MRPL41 Mitochondrial ribosomal protein L41 in Chlorocebus sabaeus [A0A0D9SE84]

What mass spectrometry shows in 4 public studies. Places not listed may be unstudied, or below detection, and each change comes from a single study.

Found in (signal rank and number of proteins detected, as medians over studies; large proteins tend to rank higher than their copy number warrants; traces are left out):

• COS-7 cells — no. 1400 of 7900 (1 study)
• Vero E6 cells — no. 2700 of 5100 (2 studies, 2300 to 3000)
• Vero E6 cells (Chlorocebus sabaeus with Severe acute respiratory syndrome coronavirus 2) — no. 2600 of 4400 (3 studies, 1500 to 3000)